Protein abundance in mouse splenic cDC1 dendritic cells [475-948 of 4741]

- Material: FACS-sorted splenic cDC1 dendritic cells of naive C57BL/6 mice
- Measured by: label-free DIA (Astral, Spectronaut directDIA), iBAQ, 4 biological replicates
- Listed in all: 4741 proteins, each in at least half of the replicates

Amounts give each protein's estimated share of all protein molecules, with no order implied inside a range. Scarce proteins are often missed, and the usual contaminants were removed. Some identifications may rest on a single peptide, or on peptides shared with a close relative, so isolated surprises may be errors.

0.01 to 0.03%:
Acaa2 (3-ketoacyl-CoA thiolase, mitochondrial); Acadm (Medium-chain specific acyl-CoA dehydrogenase, mitochondrial); Acat1 (Acetyl-CoA acetyltransferase, mitochondrial); Acly (ATP-citrate synthase); Acot7 (Cytosolic acyl coenzyme A thioester hydrolase); Acp1 (Low molecular weight phosphotyrosine protein phosphatase); Acsf2 (Medium-chain acyl-CoA ligase ACSF2, mitochondrial); Actl6a (Actin-like protein 6A); Actn4 (Alpha-actinin-4); Actr1a (Alpha-centractin).
Adh5 (Alcohol dehydrogenase class-3); Adss2 (Adenylosuccinate synthetase isozyme 2); Ahsa1 (Activator of 90 kDa heat shock protein ATPase homolog 1); Aimp1 (Aminoacyl tRNA synthase complex-interacting multifunctional protein 1); Aip (AH receptor-interacting protein); Ak3 (GTP:AMP phosphotransferase AK3, mitochondrial); Akr1a1 (Aldo-keto reductase family 1 member A1); Aldh9a1 (4-trimethylaminobutyraldehyde dehydrogenase); Anpep (Aminopeptidase N); Anxa11 (Annexin A11).
Anxa4 (Annexin A4); Ap1b1 (AP-1 complex subunit beta-1); Ap1m1 (AP-1 complex subunit mu-1); Api5 (Apoptosis inhibitor 5); Arcn1 (Coatomer subunit delta); Arf5 (ADP-ribosylation factor 5); Arf6 (ADP-ribosylation factor 6); Arglu1 (Arginine and glutamate-rich protein 1); Arhgap1 (Rho GTPase-activating protein 1); Arhgap17 (Rho GTPase-activating protein 17).
Arhgef1 (Rho guanine nucleotide exchange factor 1); Arl8a (ADP-ribosylation factor-like protein 8A); Arpc5l (Actin-related protein 2/3 complex subunit 5-like protein); Asl (Argininosuccinate lyase); Atg3 (Ubiquitin-like-conjugating enzyme ATG3); Atp1b3 (Sodium/potassium-transporting ATPase subunit beta-3); Atp2a2 (Sarcoplasmic/endoplasmic reticulum calcium ATPase 2); Atp5f1d (ATP synthase F(1) complex subunit delta, mitochondrial); Atp5mg (ATP synthase F(0) complex subunit g, mitochondrial); Atp5pb (ATP synthase peripheral stalk subunit b, mitochondrial).
Atp6v1a (V-type proton ATPase catalytic subunit A); Atp6v1b2 (V-type proton ATPase subunit B, brain isoform); Atp6v1g1 (V-type proton ATPase subunit G 1); Banf1 (Barrier-to-autointegration factor); Bcap31 (B-cell receptor-associated protein 31); Bcat2 (Branched-chain-amino-acid aminotransferase, mitochondrial); Blmh (Bleomycin hydrolase); Blvra (Biliverdin reductase A); Btf3 (Transcription factor BTF3); Btf3l4 (Transcription factor BTF3 homolog 4).
Bub3 (Mitotic checkpoint protein BUB3); Bud31 (Protein BUD31 homolog); Bzw1 (eIF5-mimic protein 2); Ca2 (Carbonic anhydrase 2); Calu (Calumenin); Camk1d (Calcium/calmodulin-dependent protein kinase type 1D); Cand1 (Cullin-associated NEDD8-dissociated protein 1); Casp3 (Caspase-3); Casp6 (Caspase-6); Cbfb (Core-binding factor subunit beta).
Cbr3 (Carbonyl reductase [NADPH] 3); Cbx1 (Chromobox protein homolog 1); Cbx5 (Chromobox protein homolog 5); Cd180 (CD180 antigen); Cd2ap (CD2-associated protein); Cd36 (Platelet glycoprotein 4); Cd68 (Macrosialin); Cdc37 (Hsp90 co-chaperone Cdc37); Cdc5l (Cell division cycle 5-like protein); Cela2a (Chymotrypsin-like elastase family member 2A).
Cela3b (Chymotrypsin-like elastase family member 3B); Chmp1b1 (Charged multivesicular body protein 1B1); Chmp4b (Charged multivesicular body protein 4b); Cisd1 (CDGSH iron-sulfur domain-containing protein 1); Clic4 (Chloride intracellular channel protein 4); Cnbp (CCHC-type zinc finger nucleic acid binding protein); Cnn2 (Calponin-2); Cnpy2 (Protein canopy homolog 2); Copa (Coatomer subunit alpha); Copb1 (Coatomer subunit beta).
Cope (Coatomer subunit epsilon); Copz1 (Coatomer subunit zeta-1); Coro7 (Coronin-7); Cox6c (Cytochrome c oxidase subunit 6C); Cpa1 (Carboxypeptidase A1); Cpne1 (Copine-1); Cpne3 (Copine-3); Creg1 (Protein CREG1); Crkl (Crk-like protein); Cse1l (Exportin-2).
Csk (Tyrosine-protein kinase CSK); Csnk2a1 (Casein kinase II subunit alpha); Csrp1 (Cysteine and glycine-rich protein 1); Ctrb1 (Chymotrypsinogen B); Ctsh (Pro-cathepsin H); Ctsz (Cathepsin Z); Cyb5b (Cytochrome b5 type B); Cybc1 (Cytochrome b-245 chaperone 1); Cyria (CYFIP-related Rac1 interactor A); D8Ertd738e (Leydig cell tumor 10 kDa protein homolog).
Dars1 (Aspartate--tRNA ligase, cytoplasmic); Dctn2 (Dynactin subunit 2); Ddb1 (DNA damage-binding protein 1); Ddx21 (Nucleolar RNA helicase 2); Ddx39b (Spliceosome RNA helicase Ddx39b); Ddx3x (ATP-dependent RNA helicase DDX3X); Dhfr (Dihydrofolate reductase); Dhrs1 (Dehydrogenase/reductase SDR family member 1); Dhx15 (ATP-dependent RNA helicase DHX15); Dhx9 (ATP-dependent RNA helicase A).
Dkc1 (H/ACA ribonucleoprotein complex subunit DKC1); Dlat (Dihydrolipoyllysine-residue acetyltransferase component of pyruvate dehydrogenase complex, mitochondrial); Dld (Dihydrolipoyl dehydrogenase, mitochondrial); Dlst (Dihydrolipoyllysine-residue succinyltransferase component of 2-oxoglutarate dehydrogenase complex, mitochondrial); Dnaja1 (DnaJ homolog subfamily A member 1); Dnaja2 (DnaJ homolog subfamily A member 2); Dnajb11 (DnaJ homolog subfamily B member 11); Dnajc9 (DnaJ homolog subfamily C member 9); Dock2 (Dedicator of cytokinesis protein 2); Dpp3 (Dipeptidyl peptidase 3).
Drap1 (Dr1-associated corepressor); Dsp (Desmoplakin); Dync1li1 (Cytoplasmic dynein 1 light intermediate chain 1); Dynll1 (Dynein light chain 1, cytoplasmic); Ear1 (Eosinophil cationic protein 1); Eci1 (Enoyl-CoA delta isomerase 1, mitochondrial); Edf1 (Endothelial differentiation-related factor 1); Efhd1 (EF-hand domain-containing protein D1); Eif2s2 (Eukaryotic translation initiation factor 2 subunit 2); Eif3a (Eukaryotic translation initiation factor 3 subunit A).
Eif3b (Eukaryotic translation initiation factor 3 subunit B); Eif3d (Eukaryotic translation initiation factor 3 subunit D); Eif3f (Eukaryotic translation initiation factor 3 subunit F); Eif3g (Eukaryotic translation initiation factor 3 subunit G); Eif3h (Eukaryotic translation initiation factor 3 subunit H); Eif3j1 (Eukaryotic translation initiation factor 3 subunit J-A); Eif3l (Eukaryotic translation initiation factor 3 subunit L); Eif3m (Eukaryotic translation initiation factor 3 subunit M); Eif4a1 (Eukaryotic initiation factor 4A-I); Eif4a3 (Eukaryotic initiation factor 4A-III).
Eif4b (Eukaryotic translation initiation factor 4B); Eif4h (Eukaryotic translation initiation factor 4H); Eif5 (Eukaryotic translation initiation factor 5); Eif5b (Eukaryotic translation initiation factor 5B); Eif6 (Eukaryotic translation initiation factor 6); Elmo1 (Engulfment and cell motility protein 1); Elob (Elongin-B); Eloc (Elongin-C); Eny2 (Transcription and mRNA export factor ENY2); Epx (Eosinophil peroxidase).
Erap1 (Endoplasmic reticulum aminopeptidase 1); Erh (Enhancer of rudimentary homolog); Erlin2 (Erlin-2); Erp44 (Endoplasmic reticulum resident protein 44); Esyt1 (Extended synaptotagmin-1); Ewsr1 (RNA-binding protein EWS); Ezr (Ezrin); Farsb (Phenylalanine--tRNA ligase beta subunit); Fen1 (Flap endonuclease 1); Fgd2 (FYVE, RhoGEF and PH domain-containing protein 2).
Fis1 (Mitochondrial fission 1 protein); Fkbp1a (Peptidyl-prolyl cis-trans isomerase FKBP1A); Fkbp3 (Peptidyl-prolyl cis-trans isomerase FKBP3); Fkbp4 (Peptidyl-prolyl cis-trans isomerase FKBP4); Flna (Filamin-A); Fmnl1 (Formin-like protein 1); Fnbp1 (Formin-binding protein 1); Frg1 (Protein FRG1); Fubp1 (Far upstream element-binding protein 1); Fus (RNA-binding protein FUS).
G3bp1 (Ras GTPase-activating protein-binding protein 1); G6pdx (Glucose-6-phosphate 1-dehydrogenase X); Gabarapl2 (Gamma-aminobutyric acid receptor-associated protein-like 2); Ganab (Neutral alpha-glucosidase AB); Gatd3 (Glutamine amidotransferase-like class 1 domain-containing protein 3, mitochondrial); Get3 (ATPase GET3); Gimap4 (GTPase IMAP family member 4); Glo1 (Lactoylglutathione lyase); Glrx3 (Glutaredoxin-3); Gltp (Glycolipid transfer protein).
Gmfb (Glia maturation factor beta); Gmfg (Glia maturation factor gamma); Got1 (Aspartate aminotransferase, cytoplasmic); Gpd1l (Glycerol-3-phosphate dehydrogenase 1-like protein); Gpd2 (Glycerol-3-phosphate dehydrogenase, mitochondrial); Grb2 (Growth factor receptor-bound protein 2); Grpel1 (GrpE protein homolog 1, mitochondrial); Gsto1 (Glutathione S-transferase omega-1); H2-DMa (Class II histocompatibility antigen, M alpha chain); H2-DMb1 (Class II histocompatibility antigen, M beta 1 chain).
H2-K1 (H-2 class I histocompatibility antigen, K-B alpha chain); H2ax (Histone H2AX); Hadha (Trifunctional enzyme subunit alpha, mitochondrial); Hadhb (Trifunctional enzyme subunit beta, mitochondrial); Hars1 (Histidine--tRNA ligase, cytoplasmic); Hdac1 (Histone deacetylase 1); Hexb (Beta-hexosaminidase subunit beta); Hint1 (Adenosine 5'-monophosphoramidase HINT1); Hm13 (Signal peptide peptidase); Hmgb3 (High mobility group protein B3).
Hmox2 (Heme oxygenase 2); Hnrnpdl (Heterogeneous nuclear ribonucleoprotein D-like); Hnrnpul1 (Heterogeneous nuclear ribonucleoprotein U-like protein 1); Hpcal1 (Hippocalcin-like protein 1); Hsd17b10 (3-hydroxyacyl-CoA dehydrogenase type-2); Hsd17b12 (Very-long-chain 3-oxoacyl-CoA reductase); Hsd17b4 (Peroxisomal multifunctional enzyme type 2); Idh1 (Isocitrate dehydrogenase [NADP] cytoplasmic); Idh3a (Isocitrate dehydrogenase [NAD] subunit alpha, mitochondrial); Ifi204 (Interferon-activable protein 204).
Ifi205a (Interferon-activable protein 205-A); Ilf2 (Interleukin enhancer-binding factor 2); Ilf3 (Interleukin enhancer-binding factor 3); Ilk (Scaffold protein ILK); Immt (MICOS complex subunit Mic60); Impdh2 (Inosine-5'-monophosphate dehydrogenase 2); Irf8 (Interferon regulatory factor 8); Isoc1 (Isochorismatase domain-containing protein 1); Isoc2a (Isochorismatase domain-containing protein 2A); Isyna1 (Inositol-3-phosphate synthase 1).
Itgax (Integrin alpha-X); Jpt1 (Jupiter microtubule associated homolog 1); Jpt2 (Jupiter microtubule associated homolog 2); Kars1 (Lysine--tRNA ligase); Kpna4 (Importin subunit alpha-3); Kpnb1 (Importin subunit beta-1); Lamtor3 (Ragulator complex protein LAMTOR3); Lcn2 (Neutrophil gelatinase-associated lipocalin); Lman2 (Vesicular integral-membrane protein VIP36); Lsm2 (U6 snRNA-associated Sm-like protein LSm2).
Lsm4 (U6 snRNA-associated Sm-like protein LSm4); Lsm7 (U6 snRNA-associated Sm-like protein LSm7); Lta4h (Leukotriene A-4 hydrolase); Ltf (Lactotransferrin); Lyn (Tyrosine-protein kinase Lyn); Lyz1 (Lysozyme C-1); Man2b1 (Lysosomal alpha-mannosidase); Mapk1 (Mitogen-activated protein kinase 1); Mapk14 (Mitogen-activated protein kinase 14); Mat2a (S-adenosylmethionine synthase isoform type-2).
Mat2b (Methionine adenosyltransferase 2 subunit beta); Matr3 (Matrin-3); Mbnl1 (Muscleblind-like protein 1); Mcm3 (DNA replication licensing factor MCM3); Mcm5 (DNA replication licensing factor MCM5); Mcm7 (DNA replication licensing factor MCM7); Me2 (NAD-dependent malic enzyme, mitochondrial); Mlec (Malectin); Mob1b (MOB kinase activator 1B); Mpo (Myeloperoxidase).
Mtap (S-methyl-5'-thioadenosine phosphorylase); Mtdh (Protein LYRIC); Mvp (Major vault protein); Mybbp1a (Myb-binding protein 1A); Myh10 (Myosin-10); Myo1g (Unconventional myosin-Ig); Naga (Alpha-N-acetylgalactosaminidase); Nampt (Nicotinamide phosphoribosyltransferase); Nans (N-acetylneuraminate-9-phosphate synthase); Nap1l4 (Nucleosome assembly protein 1-like 4).
Napa (Alpha-soluble NSF attachment protein); Nars1 (Asparagine--tRNA ligase, cytoplasmic); Naxe (NAD(P)H-hydrate epimerase); Ndufa10 (NADH dehydrogenase [ubiquinone] 1 alpha subcomplex subunit 10, mitochondrial); Ndufa13 (NADH dehydrogenase [ubiquinone] 1 alpha subcomplex subunit 13); Ndufa5 (NADH dehydrogenase [ubiquinone] 1 alpha subcomplex subunit 5); Ndufa7 (NADH dehydrogenase [ubiquinone] 1 alpha subcomplex subunit 7); Ndufa8 (NADH dehydrogenase [ubiquinone] 1 alpha subcomplex subunit 8); Ndufb10 (NADH dehydrogenase [ubiquinone] 1 beta subcomplex subunit 10); Ndufb11 (NADH dehydrogenase [ubiquinone] 1 beta subcomplex subunit 11, mitochondrial).
Ndufb4 (NADH dehydrogenase [ubiquinone] 1 beta subcomplex subunit 4); Ndufs3 (NADH dehydrogenase [ubiquinone] iron-sulfur protein 3, mitochondrial); Ndufs5 (NADH dehydrogenase [ubiquinone] iron-sulfur protein 5); Nedd8 (Ubiquitin-like protein NEDD8); Nherf1 (Na(+)/H(+) exchange regulatory cofactor NHE-RF1); Nhp2 (H/ACA ribonucleoprotein complex subunit 2); Niban1 (Protein Niban 1); Nmt1 (Glycylpeptide N-tetradecanoyltransferase 1); Nsun2 (RNA cytosine C(5)-methyltransferase NSUN2); Nudt21 (Cleavage and polyadenylation specificity factor subunit 5).
Nutf2 (Nuclear transport factor 2); Oat (Ornithine aminotransferase, mitochondrial); Ogdh (2-oxoglutarate dehydrogenase complex component E1); Ola1 (Obg-like ATPase 1); Otub1 (Ubiquitin thioesterase OTUB1); Oxct1 (Succinyl-CoA:3-ketoacid coenzyme A transferase 1, mitochondrial); P01631 (Ig kappa chain V-II region 26-10); Pabpc1 (Polyadenylate-binding protein 1); Pafah1b3 (Platelet-activating factor acetylhydrolase IB subunit alpha1); Paics (Bifunctional phosphoribosylaminoimidazole carboxylase/phosphoribosylaminoimidazole succinocarboxamide synthetase).
Parp1 (Poly [ADP-ribose] polymerase 1); Parvg (Gamma-parvin); Pcnp (PEST proteolytic signal-containing nuclear protein); Pdap1 (28 kDa heat- and acid-stable phosphoprotein); Pdcd10 (Programmed cell death protein 10); Pdcd4 (Programmed cell death protein 4); Pdcd6 (Programmed cell death protein 6); Pdcd6ip (Programmed cell death 6-interacting protein); Pdha1 (Pyruvate dehydrogenase E1 component subunit alpha, somatic form, mitochondrial); Pdhb (Pyruvate dehydrogenase E1 component subunit beta, mitochondrial).
Pdia2 (Protein disulfide-isomerase A2); Pdia5 (Protein disulfide-isomerase A5); Pfdn2 (Prefoldin subunit 2); Pfdn6 (Prefoldin subunit 6); Pgam2 (Phosphoglycerate mutase 2); Pgls (6-phosphogluconolactonase); Phf5a (PHD finger-like domain-containing protein 5A); Phgdh (D-3-phosphoglycerate dehydrogenase); Pip4k2a (Phosphatidylinositol 5-phosphate 4-kinase type-2 alpha); Plcg2 (1-phosphatidylinositol 4,5-bisphosphate phosphodiesterase gamma-2).
Plekho2 (Pleckstrin homology domain-containing family O member 2); Plpbp (Pyridoxal phosphate homeostasis protein); Pnlip (Pancreatic triacylglycerol lipase); Ppa1 (Inorganic pyrophosphatase); Ppid (Peptidyl-prolyl cis-trans isomerase D); Ppp1ca (Serine/threonine-protein phosphatase PP1-alpha catalytic subunit); Ppp1r7 (Protein phosphatase 1 regulatory subunit 7); Ppp2cb (Serine/threonine-protein phosphatase 2A catalytic subunit beta isoform); Prdx4 (Peroxiredoxin-4); Prkar1a (cAMP-dependent protein kinase type I-alpha regulatory subunit).
Prkcsh (Glucosidase 2 subunit beta); Prkra (Interferon-inducible double-stranded RNA-dependent protein kinase activator A); Prmt1 (Protein arginine N-methyltransferase 1); Prpf8 (Pre-mRNA-processing-splicing factor 8); Prps1 (Ribose-phosphate pyrophosphokinase 1); Psip1 (PC4 and SFRS1-interacting protein); Psmb4 (Proteasome subunit beta type-4); Psmc1 (26S proteasome regulatory subunit 4); Psmc2 (26S proteasome regulatory subunit 7); Psmc3 (26S proteasome regulatory subunit 6A).
Psmc4 (26S proteasome regulatory subunit 6B); Psmc5 (26S proteasome regulatory subunit 8); Psmc6 (26S proteasome regulatory subunit 10B); Psmd11 (26S proteasome non-ATPase regulatory subunit 11); Psmd12 (26S proteasome non-ATPase regulatory subunit 12); Psmd13 (26S proteasome non-ATPase regulatory subunit 13); Psmd14 (26S proteasome non-ATPase regulatory subunit 14); Psmd2 (26S proteasome non-ATPase regulatory subunit 2); Psmd3 (26S proteasome non-ATPase regulatory subunit 3); Psmd6 (26S proteasome non-ATPase regulatory subunit 6).
Psmd7 (26S proteasome non-ATPase regulatory subunit 7); Psme3 (Proteasome activator complex subunit 3); Ptpa (Serine/threonine-protein phosphatase 2A activator); Puf60 (Poly(U)-binding-splicing factor PUF60); Pura (Transcriptional activator protein Pur-alpha); Purb (Transcriptional regulator protein Pur-beta); Q9D937 (Uncharacterized protein C11orf98 homolog); Rab1b (Ras-related protein Rab-1B); Rab21 (Ras-related protein Rab-21); Rab2a (Ras-related protein Rab-2A).
Rab5c (Ras-related protein Rab-5C); Rab6a (Ras-related protein Rab-6A); Rab8b (Ras-related protein Rab-8B); Rad23b (UV excision repair protein RAD23 homolog B); Rap1b (Ras-related protein Rap-1b); Rars1 (Arginine--tRNA ligase, cytoplasmic); Raver1 (Ribonucleoprotein PTB-binding 1); Rbm14 (RNA-binding protein 14); Rbm25 (RNA-binding protein 25); Rcc1 (Regulator of chromosome condensation).
Rhog (Rho-related GTP-binding protein RhoG); Rnps1 (RNA-binding protein with serine-rich domain 1); Rpa2 (Replication protein A 32 kDa subunit); Rpa3 (Replication protein A 14 kDa subunit); Rpl37a (Large ribosomal subunit protein eL43); Rplp1 (Large ribosomal subunit protein P1); Rpn2 (Dolichyl-diphosphooligosaccharide--protein glycosyltransferase subunit 2); Rrbp1 (Ribosome-binding protein 1); Rsl1d1 (Ribosomal L1 domain-containing protein 1); Rsu1 (Ras suppressor protein 1).
Rtcb (RNA-splicing ligase RtcB homolog); RTRAF (RNA transcription, translation and transport factor protein); Ruvbl1 (RuvB-like 1); Ruvbl2 (RuvB-like 2); S100a10 (Protein S100-A10); S100a8 (Protein S100-A8); Sae1 (SUMO-activating enzyme subunit 1); Sap18 (Histone deacetylase complex subunit SAP18); Sar1b (Small COPII coat GTPase SAR1B); Sars1 (Serine--tRNA ligase, cytoplasmic).
Sash3 (SAM and SH3 domain-containing protein 3); Sdha (Succinate dehydrogenase [ubiquinone] flavoprotein subunit, mitochondrial); Sdhb (Succinate dehydrogenase [ubiquinone] iron-sulfur subunit, mitochondrial); Sec11a (Signal peptidase complex catalytic subunit SEC11A); Sec22b (Vesicle-trafficking protein SEC22b); Sec61a1 (Protein transport protein Sec61 subunit alpha isoform 1); Selenoh (Selenoprotein H); Sephs1 (Selenide, water dikinase 1); Septin1 (Septin-1); Septin2 (Septin-2).
Septin7 (Septin-7); Septin9 (Septin-9); Serf2 (Small EDRK-rich factor 2); Serpinb9 (Leukocyte elastase inhibitor); Sf1 (Splicing factor 1); Sf3a1 (Splicing factor 3A subunit 1); Sf3a2 (Splicing factor 3A subunit 2); Sf3a3 (Splicing factor 3A subunit 3); Sf3b1 (Splicing factor 3B subunit 1); Sf3b3 (Splicing factor 3B subunit 3).
Sf3b5 (Splicing factor 3B subunit 5); Sf3b6 (Splicing factor 3B subunit 6); Sh3bgrl (Adapter Sh3bgrl); Shtn1 (Shootin-1); Slc25a11 (Mitochondrial 2-oxoglutarate/malate carrier protein); Slc25a12 (Electrogenic aspartate/glutamate antiporter SLC25A12, mitochondrial); Slc25a4 (ADP/ATP translocase 1); Smarca5 (SWI/SNF-related matrix-associated actin-dependent regulator of chromatin subfamily A member 5); Snrnp200 (U5 small nuclear ribonucleoprotein 200 kDa helicase); Snrnp40 (U5 small nuclear ribonucleoprotein 40 kDa protein).
Snrpa (U1 small nuclear ribonucleoprotein A); Snrpb2 (U2 small nuclear ribonucleoprotein B''); Snrpf (Small nuclear ribonucleoprotein F); Snx2 (Sorting nexin-2); Snx3 (Sorting nexin-3); Snx5 (Sorting nexin-5); Snx6 (Sorting nexin-6); Sod2 (Superoxide dismutase [Mn], mitochondrial); Sp100 (Nuclear autoantigen Sp-100); Sp110 (Sp110 nuclear body protein).
Spcs2 (Signal peptidase complex subunit 2); Spcs3 (Signal peptidase complex subunit 3); Spr (Sepiapterin reductase); Srm (Spermidine synthase); Srp14 (Signal recognition particle 14 kDa protein); Srsf6 (Serine/arginine-rich splicing factor 6); Ssr1 (Translocon-associated protein subunit alpha); Suclg1 (Succinate--CoA ligase [ADP/GDP-forming] subunit alpha, mitochondrial); Sumo1 (Small ubiquitin-related modifier 1); Supt16h (FACT complex subunit SPT16).
Surf4 (Surfeit locus protein 4); Syncrip (Heterogeneous nuclear ribonucleoprotein Q); Tap1 (Antigen peptide transporter 1); Tap2 (Antigen peptide transporter 2); Tgm2 (Protein-glutamine gamma-glutamyltransferase 2); Thrap3 (Thyroid hormone receptor-associated protein 3); Thumpd1 (THUMP domain-containing protein 1); Tmed2 (Transmembrane emp24 domain-containing protein 2); Tmed5 (Transmembrane emp24 domain-containing protein 5); Tmed9 (Transmembrane emp24 domain-containing protein 9).
Tmod3 (Tropomodulin-3); Tmx3 (Protein disulfide-isomerase TMX3); Top1 (DNA topoisomerase 1); Top2b (DNA topoisomerase 2-beta); Tpd52l2 (Tumor protein D54); Trir (Telomerase RNA component interacting RNase); Tsn (Translin); Twf2 (Twinfilin-2); Txndc17 (Thioredoxin domain-containing protein 17); Txndc5 (Thioredoxin domain-containing protein 5).
Txnl1 (Thioredoxin-like protein 1); Uap1l1 (UDP-N-acetylhexosamine pyrophosphorylase-like protein 1); Uba2 (SUMO-activating enzyme subunit 2); Ube2k (Ubiquitin-conjugating enzyme E2 K); Ube2m (NEDD8-conjugating enzyme Ubc12); Uchl3 (Ubiquitin carboxyl-terminal hydrolase isozyme L3); Ufm1 (Ubiquitin-fold modifier 1); Uggt1 (UDP-glucose:glycoprotein glucosyltransferase 1); Umps (Uridine 5'-monophosphate synthase); Uqcrb (Cytochrome b-c1 complex subunit 7).
Usp5 (Ubiquitin carboxyl-terminal hydrolase 5); Vapa (Vesicle-associated membrane protein-associated protein A); Vapb (Vesicle-associated membrane protein-associated protein B); Vars1 (Valine--tRNA ligase); Vcl (Vinculin); Vdac3 (Non-selective voltage-gated ion channel VDAC3); Vps29 (Vacuolar protein sorting-associated protein 29); Vps35 (Vacuolar protein sorting-associated protein 35); Vwa5a (von Willebrand factor A domain-containing protein 5A); Was (Actin nucleation-promoting factor WAS).
Wasf2 (Actin-binding protein WASF2); Wipf1 (WAS/WASL-interacting protein family member 1); Znf706 (Zinc finger protein 706); Zyx (Zyxin).